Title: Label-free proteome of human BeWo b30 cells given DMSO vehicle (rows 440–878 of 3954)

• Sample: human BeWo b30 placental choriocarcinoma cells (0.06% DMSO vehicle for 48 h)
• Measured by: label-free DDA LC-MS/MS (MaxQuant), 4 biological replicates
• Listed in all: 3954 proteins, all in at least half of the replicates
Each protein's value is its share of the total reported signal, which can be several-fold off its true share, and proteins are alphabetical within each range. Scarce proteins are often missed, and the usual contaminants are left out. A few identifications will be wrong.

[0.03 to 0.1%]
• ACTR3 Actin-related protein 3
• ADAR Double-stranded RNA-specific adenosine deaminase
• AIMP1 Aminoacyl tRNA synthase complex-interacting multifunctional protein 1
• ARHGDIA Rho GDP-dissociation inhibitor 1
• ARID3A AT-rich interactive domain-containing protein 3A
• BCAM Basal cell adhesion molecule
• BIN1 Myc box-dependent-interacting protein 1
• BOLA2 BolA-like protein 2
• CBX1 Chromobox protein homolog 1
• CCDC124 Coiled-coil domain-containing protein 124
• CCT7 T-complex protein 1 subunit eta
• CDC37 Hsp90 co-chaperone Cdc37
• CDC5L Cell division cycle 5-like protein
• CDV3 Protein CDV3 homolog
• CENPF Centromere protein F
• CKMT1A Creatine kinase U-type, mitochondrial
• CKS1B Cyclin-dependent kinases regulatory subunit 1
• CLIC4 Chloride intracellular channel protein 4
• COL6A3 Collagen alpha-3(VI) chain
• CRKL Crk-like protein
• CSNK2B Casein kinase II subunit beta
• CSRP1 Cysteine and glycine-rich protein 1
• CYB5B Cytochrome b5 type B
• DBNL Drebrin-like protein
• DDT D-dopachrome decarboxylase
• DDX1 ATP-dependent RNA helicase DDX1
• DDX21 Nucleolar RNA helicase 2
• DNAJC9 DnaJ homolog subfamily C member 9
• EIF5 Eukaryotic translation initiation factor 5
• ENAH Protein enabled homolog
• EPRS1 Bifunctional glutamate/proline--tRNA ligase
• ETFA Electron transfer flavoprotein subunit alpha, mitochondrial
• F11R Junctional adhesion molecule A
• FEN1 Flap endonuclease 1
• FIP1L1 Pre-mRNA 3'-end-processing factor FIP1
• FKBP2 Peptidyl-prolyl cis-trans isomerase FKBP2
• GPI Glucose-6-phosphate isomerase
• HCFC1 Host cell factor 1
• HEXB Beta-hexosaminidase subunit beta
• HMGCS1 Hydroxymethylglutaryl-CoA synthase, cytoplasmic
• HMOX1 Heme oxygenase 1
• HSP90AB2P Putative heat shock protein HSP 90-beta 2
• MDH1 Malate dehydrogenase, cytoplasmic
• MESD LRP chaperone MESD
• MIA3 Transport and Golgi organization protein 1 homolog
• MIF Macrophage migration inhibitory factor
• NIBAN2 Protein Niban 2
• NOLC1 Nucleolar and coiled-body phosphoprotein 1
• NSUN2 RNA cytosine C(5)-methyltransferase NSUN2
• NUDT5 ADP-sugar pyrophosphatase
• NUFIP2 FMR1-interacting protein NUFIP2
• NUP50 Nuclear pore complex protein Nup50
• NUP62 Nuclear pore glycoprotein p62
• OCIAD1 OCIA domain-containing protein 1
• OSTF1 Osteoclast-stimulating factor 1
• PABPC4 Polyadenylate-binding protein 4
• PABPN1 Polyadenylate-binding protein 2
• PCBP2 Poly(rC)-binding protein 2
• PDAP1 28 kDa heat- and acid-stable phosphoprotein
• PFDN2 Prefoldin subunit 2
• PFDN6 Prefoldin subunit 6
• PNN Pinin
• PPP1CB Serine/threonine-protein phosphatase PP1-beta catalytic subunit
• PRDX3 Thioredoxin-dependent peroxide reductase, mitochondrial
• PRDX4 Peroxiredoxin-4
• PRPF40A Pre-mRNA-processing factor 40 homolog A
• PSMC4 26S proteasome regulatory subunit 6B
• PSMD11 26S proteasome non-ATPase regulatory subunit 11
• PXN Paxillin
• RAB1A Ras-related protein Rab-1A
• RANBP2 E3 SUMO-protein ligase RanBP2
• RBM4 RNA-binding protein 4
• RNH1 Ribonuclease inhibitor
• RPL22 Large ribosomal subunit protein eL22
• RPL31 Large ribosomal subunit protein eL31
• RPL4 Large ribosomal subunit protein uL4
• RPL5 Large ribosomal subunit protein uL18
• RPN1 Dolichyl-diphosphooligosaccharide--protein glycosyltransferase subunit 1
• RPS2 Small ribosomal subunit protein uS5
• SART1 U4/U6.U5 tri-snRNP-associated protein 1
• SCP2 Sterol carrier protein 2
• SEPTIN9 Septin-9
• SF3B1 Splicing factor 3B subunit 1
• SF3B4 Splicing factor 3B subunit 4
• SGTA Small glutamine-rich tetratricopeptide repeat-containing protein alpha
• SHMT2 Serine hydroxymethyltransferase, mitochondrial
• SLC16A1 Monocarboxylate transporter 1
• SLC25A6 ADP/ATP translocase 3
• SMARCC1 SWI/SNF complex subunit SMARCC1
• SNAP23 Synaptosomal-associated protein 23
• SNRPA1 U2 small nuclear ribonucleoprotein A'
• SQSTM1 Sequestosome-1
• SRI Sorcin
• SRP9 Signal recognition particle 9 kDa protein
• SRSF11 Serine/arginine-rich splicing factor 11
• STAU1 Double-stranded RNA-binding protein Staufen homolog 1
• STOML2 Stomatin-like protein 2, mitochondrial
• SUGT1 Protein SGT1 homolog
• SYNPO Synaptopodin
• TMED10 Transmembrane emp24 domain-containing protein 10
• TOR1AIP1 Torsin-1A-interacting protein 1
• TPD52 Tumor protein D52
• U2AF1L5 Splicing factor U2AF 35 kDa subunit-like protein
• UBQLN1 Ubiquilin-1
• UCHL3 Ubiquitin carboxyl-terminal hydrolase isozyme L3
• UFM1 Ubiquitin-fold modifier 1
• WBP11 WW domain-binding protein 11
• YAP1 Transcriptional coactivator YAP1
• YWHAG 14-3-3 protein gamma
• ZYX Zyxin

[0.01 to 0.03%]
• AATF Protein AATF
• ABRACL Costars family protein ABRACL
• ACLY ATP-citrate synthase
• ACP1 Low molecular weight phosphotyrosine protein phosphatase
• ACTL6A Actin-like protein 6A
• ADI1 Acireductone dioxygenase
• ADSS2 Adenylosuccinate synthetase isozyme 2
• AGFG1 Arf-GAP domain and FG repeat-containing protein 1
• AHCTF1 Protein ELYS
• AHCY Adenosylhomocysteinase
• AHSA1 Activator of 90 kDa heat shock protein ATPase homolog 1
• AIF1L Allograft inflammatory factor 1-like
• AK1 Adenylate kinase isoenzyme 1
• AK2 Adenylate kinase 2, mitochondrial
• ALDH7A1 Alpha-aminoadipic semialdehyde dehydrogenase
• ANLN Anillin
• ANP32B Acidic leucine-rich nuclear phosphoprotein 32 family member B
• ANXA11 Annexin A11
• ANXA6 Annexin A6
• API5 Apoptosis inhibitor 5
• APRT Adenine phosphoribosyltransferase
• ARF1 ADP-ribosylation factor 1
• ARPC5 Actin-related protein 2/3 complex subunit 5
• ATIC Bifunctional purine biosynthesis protein ATIC
• ATOX1 Copper transport protein ATOX1
• ATP5F1D ATP synthase F(1) complex subunit delta, mitochondrial
• ATP6V1A V-type proton ATPase catalytic subunit A
• ATP6V1E1 V-type proton ATPase subunit E 1
• BAG2 BAG family molecular chaperone regulator 2
• BAG3 BAG family molecular chaperone regulator 3
• BAG6 Large proline-rich protein BAG6
• BCAP31 B-cell receptor-associated protein 31
• BCAS2 Pre-mRNA-splicing factor SPF27
• BCCIP BRCA2 and CDKN1A-interacting protein
• BUB3 Mitotic checkpoint protein BUB3
• CAND1 Cullin-associated NEDD8-dissociated protein 1
• CAPZB F-actin-capping protein subunit beta
• CAT
• CCAR2 Cell cycle and apoptosis regulator protein 2
• CCDC12 Coiled-coil domain-containing protein 12
• CDK1 Cyclin-dependent kinase 1
• CHCHD3 MICOS complex subunit MIC19
• CHD4 Chromodomain-helicase-DNA-binding protein 4
• CHERP Calcium homeostasis endoplasmic reticulum protein
• CHMP4A Charged multivesicular body protein 4a
• CIAPIN1 Anamorsin
• CIRBP Cold-inducible RNA-binding protein
• CLTB Clathrin light chain B
• CMPK1 UMP-CMP kinase
• COPE Coatomer subunit epsilon
• COTL1 Coactosin-like protein
• CPSF6 Cleavage and polyadenylation specificity factor subunit 6
• CSE1L Exportin-2
• CSTB Cystatin-B
• CTNNB1 Catenin beta-1
• CTSD
• CYB5A
• DAG1 Dystroglycan 1
• DARS1 Aspartate--tRNA ligase, cytoplasmic
• DAZAP1 DAZ-associated protein 1
• DCTPP1 dCTP pyrophosphatase 1
• DDOST Dolichyl-diphosphooligosaccharide--protein glycosyltransferase 48 kDa subunit
• DDRGK1 DDRGK domain-containing protein 1
• DDX3X ATP-dependent RNA helicase DDX3X
• DDX46 Probable ATP-dependent RNA helicase DDX46
• DLD Dihydrolipoyl dehydrogenase, mitochondrial
• DLST Dihydrolipoyllysine-residue succinyltransferase component of 2-oxoglutarate dehydrogenase complex, mitochondrial
• DNAJC7 DnaJ homolog subfamily C member 7
• DNMT1 DNA (cytosine-5)-methyltransferase 1
• DNTTIP2 Deoxynucleotidyltransferase terminal-interacting protein 2
• DTYMK Thymidylate kinase
• DUT Deoxyuridine 5'-triphosphate nucleotidohydrolase, mitochondrial
• DYNC1H1 Cytoplasmic dynein 1 heavy chain 1
• DYNLL2 Dynein light chain 2, cytoplasmic
• DYNLRB1 Dynein light chain roadblock-type 1
• EBNA1BP2 Probable rRNA-processing protein EBP2
• ECHS1 Enoyl-CoA hydratase, mitochondrial
• EFHD2 EF-hand domain-containing protein D2
• EFTUD2 116 kDa U5 small nuclear ribonucleoprotein component
• EIF2S2 Eukaryotic translation initiation factor 2 subunit 2
• EIF3A Eukaryotic translation initiation factor 3 subunit A
• EIF3B Eukaryotic translation initiation factor 3 subunit B
• EIF3F Eukaryotic translation initiation factor 3 subunit F
• EIF3G Eukaryotic translation initiation factor 3 subunit G
• EIF3I Eukaryotic translation initiation factor 3 subunit I
• EIF3J Eukaryotic translation initiation factor 3 subunit J
• EIF4E Eukaryotic translation initiation factor 4E
• EIF4G2 Eukaryotic translation initiation factor 4 gamma 2
• EIF6 Eukaryotic translation initiation factor 6
• ELAVL1 ELAV-like protein 1
• ELOB Elongin-B
• ELOC Elongin-C
• EMD Emerin
• ENOPH1 Enolase-phosphatase E1
• ENPEP Glutamyl aminopeptidase
• ENSA Alpha-endosulfine
• EPCAM Epithelial cell adhesion molecule
• EPS15 Epidermal growth factor receptor substrate 15
• EWSR1 RNA-binding protein EWS
• FAM98B Protein FAM98B
• FARSA Phenylalanine--tRNA ligase alpha subunit
• FARSB Phenylalanine--tRNA ligase beta subunit
• FTSJ3 pre-rRNA 2'-O-ribose RNA methyltransferase FTSJ3
• GARS1 Glycine--tRNA ligase
• GATD3 Glutamine amidotransferase-like class 1 domain-containing protein 3, mitochondrial
• GGCT Gamma-glutamylcyclotransferase
• GIGYF2 GRB10-interacting GYF protein 2
• GLOD4 Glyoxalase domain-containing protein 4
• GLRX5 Glutaredoxin-related protein 5, mitochondrial
• GLS Glutaminase kidney isoform, mitochondrial
• GM2A Ganglioside GM2 activator
• GMFB Glia maturation factor beta
• GMPS GMP synthase [glutamine-hydrolyzing]
• GNB2 Guanine nucleotide-binding protein G(I)/G(S)/G(T) subunit beta-2
• GNG12 Guanine nucleotide-binding protein G(I)/G(S)/G(O) subunit gamma-12
• GNS N-acetylglucosamine-6-sulfatase
• GOLGA2 Golgin subfamily A member 2
• GOLGA4 Golgin subfamily A member 4
• GOLGB1 Golgin subfamily B member 1
• GORASP2 Golgi reassembly-stacking protein 2
• GOT2 Aspartate aminotransferase, mitochondrial
• GRB2 Growth factor receptor-bound protein 2
• GRPEL1 GrpE protein homolog 1, mitochondrial
• GTF2F1 General transcription factor IIF subunit 1
• HDGFL2 Hepatoma-derived growth factor-related protein 2
• HDLBP Vigilin
• HMMR Hyaluronan mediated motility receptor
• HMOX2 Heme oxygenase 2
• HPDL 4-hydroxyphenylpyruvate dioxygenase-like protein
• HPRT1 Hypoxanthine-guanine phosphoribosyltransferase
• IK Protein Red
• ILF2 Interleukin enhancer-binding factor 2
• IMMT MICOS complex subunit MIC60
• INF2 Inverted formin-2
• JUP Junction plakoglobin
• KARS1 Lysine--tRNA ligase
• KGD4 Alpha-ketoglutarate dehydrogenase component 4
• KIF5B Kinesin-1 heavy chain
• KLC1 Kinesin light chain 1
• KNOP1 Lysine-rich nucleolar protein 1
• LAMP2 Lysosome-associated membrane glycoprotein 2
• LARP1 La-related protein 1
• LMAN1 Protein ERGIC-53
• LPP Lipoma-preferred partner
• LSM8 U6 snRNA-associated Sm-like protein LSm8
• LUC7L3 Luc7-like protein 3
• LYPLA2 Acyl-protein thioesterase 2
• M6PR Cation-dependent mannose-6-phosphate receptor
• MARCKSL1 MARCKS-related protein
• MBD3 Methyl-CpG-binding domain protein 3
• MCFD2 Multiple coagulation factor deficiency protein 2
• MCM3 DNA replication licensing factor MCM3
• MCM4 DNA replication licensing factor MCM4
• MPHOSPH10 U3 small nucleolar ribonucleoprotein protein MPP10
• MPST 3-mercaptopyruvate sulfurtransferase
• MPZL1 Myelin protein zero-like protein 1
• MRPL50 Large ribosomal subunit protein mL50
• MRRF Ribosome-recycling factor, mitochondrial
• MSI2 RNA-binding protein Musashi homolog 2
• MT-CO2 Cytochrome c oxidase subunit 2
• MTPN Myotrophin
• MYL12B Myosin regulatory light chain 12B
• NAGK N-acetyl-D-glucosamine kinase
• NAMPT Nicotinamide phosphoribosyltransferase
• NCAPH Condensin complex subunit 2
• NDUFA4 Cytochrome c oxidase subunit NDUFA4
• NDUFA5 NADH dehydrogenase [ubiquinone] 1 alpha subcomplex subunit 5
• NDUFAB1 Acyl carrier protein, mitochondrial
• NDUFAF2 NADH dehydrogenase [ubiquinone] 1 alpha subcomplex assembly factor 2
• NDUFS1 NADH-ubiquinone oxidoreductase 75 kDa subunit, mitochondrial
• NOMO1 BOS complex subunit NOMO1
• NOP16 Nucleolar protein 16
• NOP2 28S rRNA (cytosine(4447)-C(5))-methyltransferase
• NOP56 Nucleolar protein 56
• NUCB2 Nucleobindin-2
• NUP214 Nuclear pore complex protein Nup214
• NUP98 Nuclear pore complex protein Nup98-Nup96
• OTUB1 Ubiquitin thioesterase OTUB1
• P4HA1 Prolyl 4-hydroxylase subunit alpha-1
• PAFAH1B2 Platelet-activating factor acetylhydrolase IB subunit alpha2
• PAFAH1B3 Platelet-activating factor acetylhydrolase IB subunit alpha1
• PALLD Palladin
• PAWR PRKC apoptosis WT1 regulator protein
• PAXX Protein PAXX
• PCNP PEST proteolytic signal-containing nuclear protein
• PDCD6IP Programmed cell death 6-interacting protein
• PDCL3 Phosducin-like protein 3
• PDHB Pyruvate dehydrogenase E1 component subunit beta, mitochondrial
• PEPD Xaa-Pro dipeptidase
• PEX19 Peroxisomal biogenesis factor 19
• PFAS Phosphoribosylformylglycinamidine synthase
• PGLS 6-phosphogluconolactonase
• PGM1 Phosphoglucomutase-1
• PIN4 Peptidyl-prolyl cis-trans isomerase NIMA-interacting 4
• PLEKHA6 Pleckstrin homology domain-containing family A member 6
• PLS1 Plastin-1
• PPIE Peptidyl-prolyl cis-trans isomerase E
• PPP1R14B Protein phosphatase 1 regulatory subunit 14B
• PQBP1 Polyglutamine-binding protein 1
• PRPF8 Pre-mRNA-processing-splicing factor 8
• PSAT1 Phosphoserine aminotransferase
• PSIP1 PC4 and SFRS1-interacting protein
• PSMA1 Proteasome subunit alpha type-1
• PSMA3 Proteasome subunit alpha type-3
• PSMA6 Proteasome subunit alpha type-6
• PSMB1 Proteasome subunit beta type-1
• PSMB4 Proteasome subunit beta type-4
• PSMB7 Proteasome subunit beta type-7
• PSMC2 26S proteasome regulatory subunit 7
• PSMD1 26S proteasome non-ATPase regulatory subunit 1
• PSMD13 26S proteasome non-ATPase regulatory subunit 13
• PSMD2 26S proteasome non-ATPase regulatory subunit 2
• PSMD4 26S proteasome non-ATPase regulatory subunit 4
• PSMD7 26S proteasome non-ATPase regulatory subunit 7
• PSMD9 26S proteasome non-ATPase regulatory subunit 9
• PSME2 Proteasome activator complex subunit 2
• PSME3 Proteasome activator complex subunit 3
• PYM1 Partner of Y14 and mago
• QARS1 Glutamine--tRNA ligase
• RAB11FIP1 Rab11 family-interacting protein 1
• RAB7A Ras-related protein Rab-7a
• RACK1 Small ribosomal subunit protein RACK1
• RANGAP1 Ran GTPase-activating protein 1
• RAP1B Ras-related protein Rap-1b
• RBM14 RNA-binding protein 14
• RBM25 RNA-binding protein 25
• RBM27 RNA-binding protein 27
• RBM39 RNA-binding protein 39
• RCC1 Regulator of chromosome condensation
• RHOA Transforming protein RhoA
• RPE Ribulose-phosphate 3-epimerase
• RPL10A Large ribosomal subunit protein uL1
• RPL11 Large ribosomal subunit protein uL5
• RPL23A Large ribosomal subunit protein uL23
• RPL26 Large ribosomal subunit protein uL24
• RPL3 Large ribosomal subunit protein uL3
• RPL6 Large ribosomal subunit protein eL6
• RPL7 Large ribosomal subunit protein uL30
• RPL7A Large ribosomal subunit protein eL8
• RPN2 Dolichyl-diphosphooligosaccharide--protein glycosyltransferase subunit 2
• RPS10 Small ribosomal subunit protein eS10
• RPS13 Small ribosomal subunit protein uS15
• RPS18 Small ribosomal subunit protein uS13
• RPS3 Small ribosomal subunit protein uS3
• RPS4X Small ribosomal subunit protein eS4, X isoform
• RPS7 Small ribosomal subunit protein eS7
• RPS8 Small ribosomal subunit protein eS8
• RRS1 Ribosome biogenesis regulatory protein homolog
• S100P Protein S100-P
• SAE1 SUMO-activating enzyme subunit 1
• SAFB2 Scaffold attachment factor B2
• SAP18 Histone deacetylase complex subunit SAP18
• SARS1 Serine--tRNA ligase, cytoplasmic
• SCAF11 Protein SCAF11
• SDHA Succinate dehydrogenase [ubiquinone] flavoprotein subunit, mitochondrial
• SEC13 Protein SEC13 homolog
• SEPHS1 Selenide, water dikinase 1
• SEPTIN7 Septin-7
• SERPINH1 Serpin H1
• SF3B3 Splicing factor 3B subunit 3
• SKIC8 Superkiller complex protein 8
• SLIRP SRA stem-loop-interacting RNA-binding protein, mitochondrial
• SMAP Small acidic protein
• SMC4 Structural maintenance of chromosomes protein 4
• SMNDC1 Survival of motor neuron-related-splicing factor 30
• SND1 Staphylococcal nuclease domain-containing protein 1
• SNRNP200 U5 small nuclear ribonucleoprotein 200 kDa helicase
• SNRPC U1 small nuclear ribonucleoprotein C
• SNRPD2 Small nuclear ribonucleoprotein Sm D2
• SNRPD3 Small nuclear ribonucleoprotein Sm D3
• SNX12 Sorting nexin-12
• SOD2 Superoxide dismutase [Mn], mitochondrial
• SPAG9 C-Jun-amino-terminal kinase-interacting protein 4
• SRRM1 Serine/arginine repetitive matrix protein 1
• SRRT Serrate RNA effector molecule homolog
• SRSF5 Serine/arginine-rich splicing factor 5
• SSR4 Translocon-associated protein subunit delta
• SSRP1 FACT complex subunit SSRP1
• STAT1 Signal transducer and activator of transcription 1-alpha/beta
• STMN2 Stathmin-2
• STX12 Syntaxin-12
• SUMF2 Inactive C-alpha-formylglycine-generating enzyme 2
• SUMO1 Small ubiquitin-related modifier 1
• TACC3 Transforming acidic coiled-coil-containing protein 3
• TARDBP TAR DNA-binding protein 43
• TES Testin
• TFAM Transcription factor A, mitochondrial
• TFG Protein TFG
• TIMM44 Mitochondrial import inner membrane translocase subunit TIM44
• TJP1 Tight junction protein 1
• TJP2 Tight junction protein 2
• TMX1 Thioredoxin-related transmembrane protein 1
• TNKS1BP1 182 kDa tankyrase-1-binding protein
• TOMM34 Mitochondrial import receptor subunit TOM34
• TOP1 DNA topoisomerase 1
• TOP2A DNA topoisomerase 2-alpha
• TOR1AIP2 Torsin-1A-interacting protein 2
• TRA2B Transformer-2 protein homolog beta
• TRAP1 Heat shock protein 75 kDa, mitochondrial
• TRMT112 Multifunctional methyltransferase subunit TRM112-like protein
• TUBA1B Tubulin alpha-1B chain
• TXN2 Thioredoxin, mitochondrial
• TXNDC12 Thioredoxin domain-containing protein 12
• TXNL1 Thioredoxin-like protein 1
• U2AF2 Splicing factor U2AF 65 kDa subunit
• U2SURP U2 snRNP-associated SURP motif-containing protein
• UBAP2 Ubiquitin-associated protein 2
• UBE2H Ubiquitin-conjugating enzyme E2 H
• UBE2V1 Ubiquitin-conjugating enzyme E2 variant 1
• UGGT1 UDP-glucose:glycoprotein glucosyltransferase 1
• UGP2 UTP--glucose-1-phosphate uridylyltransferase
• UQCRC1 Cytochrome b-c1 complex subunit 1, mitochondrial
• UTP14A U3 small nucleolar RNA-associated protein 14 homolog A
• VAPB Vesicle-associated membrane protein-associated protein B/C
• VARS1 Valine--tRNA ligase
• VBP1 Prefoldin subunit 3
• VPS4B Vacuolar protein sorting-associated protein 4B
• WARS1 Tryptophan--tRNA ligase, cytoplasmic
• XRN2 5'-3' exoribonuclease 2
• YARS1 Tyrosine--tRNA ligase, cytoplasmic
• YBX3 Y-box-binding protein 3
• YTHDF2 YTH domain-containing family protein 2
• ZC3H11A Zinc finger CCCH domain-containing protein 11A
• ZC3H14 Zinc finger CCCH domain-containing protein 14
• ZC3H15 Zinc finger CCCH domain-containing protein 15
• ZCCHC8 Zinc finger CCHC domain-containing protein 8
• ZNF207 BUB3-interacting and GLEBS motif-containing protein ZNF207
• ZNF326 DBIRD complex subunit ZNF326
• ZRANB2 Zinc finger Ran-binding domain-containing protein 2